# Thalassiosira pseudonana Chromate transporter (THAPSDRAFT_262849)

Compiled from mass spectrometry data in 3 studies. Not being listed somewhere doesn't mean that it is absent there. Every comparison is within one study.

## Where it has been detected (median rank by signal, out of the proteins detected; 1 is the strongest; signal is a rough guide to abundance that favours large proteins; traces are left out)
* cultured cells: rank 570 of 2700 (3 studies, 260 to 810)

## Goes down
* high pCO2 low pH vs low pCO2 low pH, in Thalassiosira pseudonana CCMP1335 cell cultures grown in pH-stat: 2.8x (n=4)
* high pCO2 low pH vs low pCO2 high pH, in Thalassiosira pseudonana CCMP1335 cell cultures grown in pH-stat: 2.7x (n=4)